Fkbp2 (peptidylprolyl isomerase) in Rattus norvegicus [D3ZZR9]

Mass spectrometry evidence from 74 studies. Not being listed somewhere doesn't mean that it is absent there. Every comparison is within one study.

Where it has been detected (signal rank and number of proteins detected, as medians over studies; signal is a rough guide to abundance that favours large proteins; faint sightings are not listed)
prostate; #180 of 3900 (1 study)
submandibular gland; #210 of 4700 (1 study)
lung; #400 of 7600 (2 studies, 370 to 420)
cerebellar white matter; #350 of 4900 (1 study)
cerebellum molecular layer; #360 of 5100 (1 study)
glomerulus; #400 of 6200 (1 study)
bone marrow mesenchymal stromal cells; #440 of 7300 (1 study)
atrial cardiomyocytes; #350 of 4400 (1 study)
INS-1E cells; #530 of 6300 (2 studies, 170 to 890)
R28 cells; #490 of 4200 (1 study)
testis; #520 of 4400 (2 studies, 310 to 730)
trigeminal ganglion; #550 of 4800 (1 study)
skeletal muscle; #490 of 3400 (1 study)
primary hepatocytes; #410 of 2200 (1 study)
INS-1 cells; #640 of 5000 (1 study)
cardiac fibroblasts; #490 of 2800 (1 study)
PC12 cells; #570 of 3700 (2 studies, 490 to 650)
kidney tubules; #740 of 5900 (1 study)
kidney; #810 of 6200 (4 studies, 410 to 1200)
liver; #670 of 3500 (9 studies, middle half 440 to 780)
astrocytes; #740 of 3700 (1 study)
cultured neuronal cells; #990 of 6300 (1 study)
cardiomyocytes; #790 of 4000 (3 studies, 750 to 2600)
Sertoli cells; #840 of 4400 (1 study)
primitive heart tube; #1100 of 7100 (1 study)
heart primordium; #1200 of 7200 (1 study)
blood; #560 of 1400 (1 study)
heart; #1100 of 4600 (5 studies, 1100 to 4000)
hippocampus; #1100 of 4400 (7 studies, 760 to 2300)
ovary; #850 of 2400 (1 study)
cortical neurons; #1000 of 3300 (2 studies, 670 to 1400)
thymus; #1100 of 3800 (1 study)
medial amygdala; #1300 of 4500 (1 study)
brain; #1100 of 3300 (5 studies, 650 to 1600)
spermatocytes; #1300 of 4300 (1 study)
spermatids; #1300 of 4200 (1 study)
left atrium; #1600 of 5600 (1 study)
neocortex; #1200 of 3300 (1 study)
neurointermediate lobe of pituitary; #2000 of 7400 (2 studies, 1700 to 2200)
NR8383 cells; #1800 of 6000 (1 study)
cerebral cortex; #1500 of 3900 (1 study)
spinal cord; #1900 of 6700 (2 studies, 1800 to 2000)
visual cortex; #1000 of 1900 (1 study)
medial prefrontal cortex; #1600 of 4500 (1 study)
nucleus accumbens; #1800 of 5900 (2 studies, 1600 to 2100)
heart left ventricle; #1400 of 3400 (3 studies, 1300 to 2200)
cardiomyocyte-neuron co-culture; #1200 of 2500 (1 study)
RCS cells; #1500 of 3400 (1 study)
spinal dorsal horn; #1000 of 1700 (1 study)
right atrium; #2000 of 5700 (1 study)
right ventricle; #2000 of 5300 (1 study)
left ventricle; #2100 of 5400 (1 study)
colon; #1200 of 1800 (1 study)
oligodendrocyte precursor cells; #1800 of 3400 (1 study)
frontal cortex; #2300 of 5800 (2 studies, 1100 to 3600)

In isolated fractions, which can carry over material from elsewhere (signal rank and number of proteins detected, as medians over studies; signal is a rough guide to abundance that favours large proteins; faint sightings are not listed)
INS-1E cells, membranes; #170 of 9300 (1 study)
liver, microsomes; #770 of 5400 (1 study)
brain, synaptic vesicles; #620 of 3200 (1 study)
INS-1E cells, nucleus; #1300 of 9300 (1 study)
INS-1E cells, cytoplasm; #1600 of 6800 (1 study)

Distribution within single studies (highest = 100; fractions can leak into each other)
fractions of INS-1E cells: membranes 100, whole 91, nucleus 14, cytoplasm 8

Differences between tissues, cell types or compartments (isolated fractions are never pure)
Rattus norvegicus INS-1E cells | cytoplasm vs total lysate | 14-fold lower (n=3)
Rattus norvegicus INS-1E cells | nucleus vs total lysate | 6.7-fold lower (n=3)
Rattus norvegicus | kidney vs liver | 2-fold lower (n=3)
heart tissue of rats | left atrium vs left ventricle | 1.6-fold higher (n=3)
Rattus norvegicus | leg muscle vs kidney | 1.5-fold lower (n=4)
Rattus norvegicus | testis vs liver | 1.8-fold lower (n=3)